# Mus musculus 2010300C02Rik – RIKEN cDNA 2010300C02 gene

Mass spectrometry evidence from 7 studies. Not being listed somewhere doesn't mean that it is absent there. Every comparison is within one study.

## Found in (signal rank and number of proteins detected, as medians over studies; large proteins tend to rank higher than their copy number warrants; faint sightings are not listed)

tendon	no. 350 of 2300 (1 study)
nucleus accumbens	no. 1100 of 5400 (1 study)
striatum	no. 1000 of 4500 (3 studies, 260 to 1100)
hippocampal slice culture	no. 1000 of 1700 (1 study)
thalamus	no. 3400 of 8800 (1 study)
midbrain	no. 3000 of 5100 (1 study)